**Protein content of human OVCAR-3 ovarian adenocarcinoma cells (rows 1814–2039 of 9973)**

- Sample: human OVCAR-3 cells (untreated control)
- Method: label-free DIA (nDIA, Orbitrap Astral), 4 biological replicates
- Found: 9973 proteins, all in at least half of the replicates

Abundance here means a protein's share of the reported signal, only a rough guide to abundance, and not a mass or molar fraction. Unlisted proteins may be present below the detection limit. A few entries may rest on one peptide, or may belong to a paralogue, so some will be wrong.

rank,gene,protein_name,abundance (ppm)
1814,LSG1,Large subunit GTPase 1 homolog,87
1815,NUP155,Nuclear pore complex protein Nup155,87
1816,POLDIP3,Polymerase delta-interacting protein 3,87
1817,SRRM1,Serine/arginine repetitive matrix protein 1,87
1818,ALDH2,"Aldehyde dehydrogenase, mitochondrial",87
1819,ACTR3B,Actin-related protein 3B,87
1820,ACYP1,Acylphosphatase-1,87
1821,MTA2,Metastasis-associated protein MTA2,87
1822,POLR1C,DNA-directed RNA polymerases I and III subunit RPAC1,87
1823,TOR1AIP2,Torsin-1A-interacting protein 2,87
1824,MRPL50,Large ribosomal subunit protein mL50,86
1825,FAR1,Fatty acyl-CoA reductase 1,86
1826,NIPSNAP2,Protein NipSnap homolog 2,86
1827,WDR11,WD repeat-containing protein 11,86
1828,PPIE,Peptidyl-prolyl cis-trans isomerase E,86
1829,UBLCP1,Ubiquitin-like domain-containing CTD phosphatase 1,86
1830,NUP210,Nuclear pore membrane glycoprotein 210,86
1831,RFC3,Replication factor C subunit 3,86
1832,MRE11,Double-strand break repair protein MRE11,86
1833,ARMT1,Damage-control phosphatase ARMT1,86
1834,NUP88,Nuclear pore complex protein Nup88,86
1835,LZIC,Protein LZIC,86
1836,UBA5,Ubiquitin-like modifier-activating enzyme 5,86
1837,TP53BP1,TP53-binding protein 1,86
1838,LIN7A,Protein lin-7 homolog A,86
1839,ARFGAP2,ADP-ribosylation factor GTPase-activating protein 2,85
1840,AGK,"Acylglycerol kinase, mitochondrial",85
1841,LARP4,La-related protein 4,85
1842,HGS,Hepatocyte growth factor-regulated tyrosine kinase substrate,85
1843,PLOD1,"Procollagen-lysine,2-oxoglutarate 5-dioxygenase 1",85
1844,GSTM5,Glutathione S-transferase Mu 5,85
1845,HNRNPH2,Heterogeneous nuclear ribonucleoprotein H2,85
1846,TSR1,Pre-rRNA-processing protein TSR1 homolog,85
1847,SCFD1,Sec1 family domain-containing protein 1,85
1848,SCRIB,Protein scribble homolog,85
1849,GNA11,Guanine nucleotide-binding protein subunit alpha-11,85
1850,COPS5,COP9 signalosome complex subunit 5,85
1851,ZNF326,DBIRD complex subunit ZNF326,85
1852,ABCF3,ATP-binding cassette sub-family F member 3,85
1853,SLC25A4,ADP/ATP translocase 1,85
1854,RPL39/RPL39P5,Large ribosomal subunit protein eL39,85
1855,PRRC1,Protein PRRC1,85
1856,HERC4,Probable E3 ubiquitin-protein ligase HERC4,85
1857,NFKB2,Nuclear factor NF-kappa-B p100 subunit,84
1858,DCAF13,DDB1- and CUL4-associated factor 13,84
1859,HIBADH,"3-hydroxyisobutyrate dehydrogenase, mitochondrial",84
1860,GORASP2,Golgi reassembly-stacking protein 2,84
1861,BAX,Apoptosis regulator BAX,84
1862,LUC7L3,Luc7-like protein 3,84
1863,HAGH,"Hydroxyacylglutathione hydrolase, mitochondrial",84
1864,MAPK4,Mitogen-activated protein kinase 4,84
1865,ARL2,ADP-ribosylation factor-like protein 2,84
1866,RHOG,Rho-related GTP-binding protein RhoG,84
1867,SORBS3,Vinexin,84
1868,PELP1,"Proline-, glutamic acid- and leucine-rich protein 1",84
1869,DNAJA3,"DnaJ homolog subfamily A member 3, mitochondrial",84
1870,C11orf98,Uncharacterized protein C11orf98,83
1871,NDUFB9,NADH dehydrogenase [ubiquinone] 1 beta subcomplex subunit 9,83
1872,PRKCI,Protein kinase C iota type,83
1873,PRKACB,cAMP-dependent protein kinase catalytic subunit beta,83
1874,ARL6IP5,PRA1 family protein 3,83
1875,CTNNBL1,Beta-catenin-like protein 1,83
1876,DCPS,m7GpppX diphosphatase,83
1877,MBNL1,Muscleblind-like protein 1,83
1878,COPS8,COP9 signalosome complex subunit 8,83
1879,POLDIP2,Polymerase delta-interacting protein 2,83
1880,ACAA1,"3-ketoacyl-CoA thiolase, peroxisomal",83
1881,ABCD3,ATP-binding cassette sub-family D member 3,83
1882,SLC35B2,Adenosine 3'-phospho 5'-phosphosulfate transporter 1,82
1883,GBF1,Golgi-specific brefeldin A-resistance guanine nucleotide exchange factor 1,82
1884,RTCA,RNA 3'-terminal phosphate cyclase,82
1885,UCHL3,Ubiquitin carboxyl-terminal hydrolase isozyme L3,82
1886,TMEM258,Dolichyl-diphosphooligosaccharide--protein glycosyltransferase subunit TMEM258,82
1887,PRPS1,Ribose-phosphate pyrophosphokinase 1,82
1888,SH3GLB2,Endophilin-B2,82
1889,PYM1,Partner of Y14 and mago,82
1890,SEC16A,Protein transport protein Sec16A,82
1891,MGST2,Microsomal glutathione S-transferase 2,82
1892,DHX36,ATP-dependent DNA/RNA helicase DHX36,82
1893,PTDSS1,Phosphatidylserine synthase 1,82
1894,YIPF6,Protein YIPF6,82
1895,HSPA13,Heat shock 70 kDa protein 13,82
1896,HTT,Huntingtin,82
1897,MRPL39,Large ribosomal subunit protein mL39,82
1898,POLR2G,DNA-directed RNA polymerase II subunit RPB7,82
1899,CYRIA,CYFIP-related Rac1 interactor A,81
1900,DAZAP1,DAZ-associated protein 1,81
1901,NUP35,Nucleoporin NUP35,81
1902,MSI2,RNA-binding protein Musashi homolog 2,81
1903,SYAP1,Synapse-associated protein 1,81
1904,SERPINB8,Serpin B8,81
1905,LCLAT1,Lysocardiolipin acyltransferase 1,81
1906,THOC3,THO complex subunit 3,81
1907,FAH,Fumarylacetoacetase,81
1908,RAP1GDS1,Rap1 GTPase-GDP dissociation stimulator 1,81
1909,CMC1,COX assembly mitochondrial protein homolog,81
1910,NCAPH,Condensin complex subunit 2,81
1911,CWF19L1,CWF19-like protein 1,81
1912,GRB2,Growth factor receptor-bound protein 2,81
1913,RAB13,Ras-related protein Rab-13,81
1914,UAP1L1,UDP-N-acetylhexosamine pyrophosphorylase-like protein 1,81
1915,IMP3,U3 small nucleolar ribonucleoprotein protein IMP3,81
1916,STAT3,Signal transducer and activator of transcription 3,81
1917,NT5C2,Cytosolic purine 5'-nucleotidase,81
1918,MRPL46,Large ribosomal subunit protein mL46,81
1919,TRIP11,Thyroid receptor-interacting protein 11,81
1920,RNF114,E3 ubiquitin-protein ligase RNF114,81
1921,PIN1,Peptidyl-prolyl cis-trans isomerase NIMA-interacting 1,81
1922,NOC3L,Nucleolar complex protein 3 homolog,81
1923,NUDCD2,NudC domain-containing protein 2,81
1924,GBP2,Guanylate-binding protein 2,81
1925,RCL1,RNA 3'-terminal phosphate cyclase-like protein,81
1926,CNP,"2',3'-cyclic-nucleotide 3'-phosphodiesterase",81
1927,MAIP1,"m-AAA protease-interacting protein 1, mitochondrial",80
1928,SPINT1,Kunitz-type protease inhibitor 1,80
1929,ACOT1,Acyl-coenzyme A thioesterase 1,80
1930,UTP18,U3 small nucleolar RNA-associated protein 18 homolog,80
1931,BAZ1B,Tyrosine-protein kinase BAZ1B,80
1932,ARPC1A,Actin-related protein 2/3 complex subunit 1A,80
1933,LPP,Lipoma-preferred partner,80
1934,SAP30BP,SAP30-binding protein,80
1935,BOP1,Ribosome biogenesis protein BOP1,80
1936,ABCF2,ATP-binding cassette sub-family F member 2,80
1937,PRRC2A,Protein PRRC2A,80
1938,SEC63,Translocation protein SEC63 homolog,80
1939,NDUFV1,"NADH dehydrogenase [ubiquinone] flavoprotein 1, mitochondrial",80
1940,PPCS,Phosphopantothenate--cysteine ligase,80
1941,PAK4,Serine/threonine-protein kinase PAK 4,80
1942,MAP4K4,Mitogen-activated protein kinase kinase kinase kinase 4,80
1943,GLDC,"Glycine dehydrogenase (decarboxylating), mitochondrial",79
1944,CPSF1,Cleavage and polyadenylation specificity factor subunit 1,79
1945,CSTF2T,Cleavage stimulation factor subunit 2 tau variant,79
1946,TNPO3,Transportin-3,79
1947,RBBP9,Serine hydrolase RBBP9,79
1948,NCK1,SH2/SH3 adapter protein NCK1,79
1949,TIPRL,TIP41-like protein,79
1950,MAP2K1,Dual specificity mitogen-activated protein kinase kinase 1,79
1951,PNPO,Pyridoxine-5'-phosphate oxidase,79
1952,TJP1,Tight junction protein 1,79
1953,LAS1L,Ribosomal biogenesis protein LAS1L,79
1954,OSBPL10,Oxysterol-binding protein-related protein 10,79
1955,SEC23B,Protein transport protein Sec23B,79
1956,SMYD5,Protein-lysine N-trimethyltransferase SMYD5,79
1957,NELFE,Negative elongation factor E,79
1958,OTULINL,Inactive ubiquitin thioesterase OTULINL,79
1959,SOD2,"Superoxide dismutase [Mn], mitochondrial",79
1960,CTPS2,CTP synthase 2,79
1961,NAA10,N-alpha-acetyltransferase 10,79
1962,ECPAS,Proteasome adapter and scaffold protein ECM29,79
1963,MOXD1,DBH-like monooxygenase protein 1,79
1964,XPOT,Exportin-T,79
1965,OSBPL11,Oxysterol-binding protein-related protein 11,79
1966,TMED4,Transmembrane emp24 domain-containing protein 4,79
1967,DIS3,Exosome complex exonuclease RRP44,78
1968,GPNMB,Transmembrane glycoprotein NMB,78
1969,PCM1,Pericentriolar material 1 protein,78
1970,TNFAIP2,Tumor necrosis factor alpha-induced protein 2,78
1971,ERLIN1,Erlin-1,78
1972,UNC45A,Protein unc-45 homolog A,78
1973,PGM2L1,"Glucose 1,6-bisphosphate synthase",78
1974,LRBA,Lipopolysaccharide-responsive and beige-like anchor protein,78
1975,TSEN34,tRNA-splicing endonuclease subunit Sen34,78
1976,CCDC124,Coiled-coil domain-containing protein 124,78
1977,MRPL18,Large ribosomal subunit protein uL18m,78
1978,DLGAP5,Disks large-associated protein 5,78
1979,PDS5A,Sister chromatid cohesion protein PDS5 homolog A,78
1980,CAP2,Adenylyl cyclase-associated protein 2,78
1981,NEK9,Serine/threonine-protein kinase Nek9,78
1982,SLC30A7,Zinc transporter 7,78
1983,BID,BH3-interacting domain death agonist,78
1984,RNF185,E3 ubiquitin-protein ligase RNF185,77
1985,PGM2,Phosphopentomutase,77
1986,TMED5,Transmembrane emp24 domain-containing protein 5,77
1987,GADD45GIP1,Large ribosomal subunit protein mL64,77
1988,PRKAA1,5'-AMP-activated protein kinase catalytic subunit alpha-1,77
1989,ATP6AP1,V-type proton ATPase subunit S1,77
1990,FGFBP1,Fibroblast growth factor-binding protein 1,77
1991,OGFR,Opioid growth factor receptor,77
1992,UTP15,U3 small nucleolar RNA-associated protein 15 homolog,77
1993,QKI,KH domain-containing RNA-binding protein QKI,77
1994,NUP50,Nuclear pore complex protein Nup50,77
1995,NCLN,BOS complex subunit NCLN,77
1996,PRPSAP1,Phosphoribosyl pyrophosphate synthase-associated protein 1,77
1997,IMP4,U3 small nucleolar ribonucleoprotein protein IMP4,77
1998,LIN7C,Protein lin-7 homolog C,77
1999,DUSP3,Dual specificity protein phosphatase 3,77
2000,GPX1,Glutathione peroxidase 1,77
2001,TSC22D1,TSC22 domain family protein 1,77
2002,MMUT,"Methylmalonyl-CoA mutase, mitochondrial",77
2003,CHERP,Calcium homeostasis endoplasmic reticulum protein,76
2004,MYH11,Myosin-11,76
2005,GSK3B,Glycogen synthase kinase-3 beta,76
2006,WDR18,WD repeat-containing protein 18,76
2007,BCL2L13,Bcl-2-like protein 13,76
2008,YKT6,Synaptobrevin homolog YKT6,76
2009,SPCS3,Signal peptidase complex subunit 3,76
2010,DUSP23,Dual specificity protein phosphatase 23,76
2011,NIPSNAP3A,Protein NipSnap homolog 3A,76
2012,KIF13B,Kinesin-like protein KIF13B,76
2013,CDH1,Cadherin-1,76
2014,MTCH1,Mitochondrial carrier homolog 1,76
2015,ATP6V1C1,V-type proton ATPase subunit C 1,76
2016,NDUFC2,NADH dehydrogenase [ubiquinone] 1 subunit C2,76
2017,POLR2L,"DNA-directed RNA polymerases I, II, and III subunit RPABC5",76
2018,BAG2,BAG family molecular chaperone regulator 2,76
2019,WDR12,Ribosome biogenesis protein WDR12,76
2020,SNX9,Sorting nexin-9,76
2021,C11orf54,Ester hydrolase C11orf54,76
2022,PPP4R1,Serine/threonine-protein phosphatase 4 regulatory subunit 1,76
2023,RANBP2,E3 SUMO-protein ligase RanBP2,76
2024,IQGAP2,Ras GTPase-activating-like protein IQGAP2,75
2025,ACSL1,Long-chain-fatty-acid--CoA ligase 1,75
2026,NDUFS4,"NADH dehydrogenase [ubiquinone] iron-sulfur protein 4, mitochondrial",75
2027,NUP85,Nuclear pore complex protein Nup85,75
2028,UBE2C,Ubiquitin-conjugating enzyme E2 C,75
2029,TCERG1,Transcription elongation regulator 1,75
2030,PDXDC1,Pyridoxal-dependent decarboxylase domain-containing protein 1,75
2031,SRSF5,Serine/arginine-rich splicing factor 5,75
2032,TJP2,Tight junction protein 2,75
2033,CHD3,Chromodomain-helicase-DNA-binding protein 3,75
2034,PAXX,Protein PAXX,75
2035,RAVER1,Ribonucleoprotein PTB-binding 1,75
2036,OGT,UDP-N-acetylglucosamine--peptide N-acetylglucosaminyltransferase 110 kDa subunit,75
2037,PLOD3,Multifunctional procollagen lysine hydroxylase and glycosyltransferase LH3,75
2038,RPAP3,RNA polymerase II-associated protein 3,75
2039,KIF5C,Kinesin heavy chain isoform 5C,75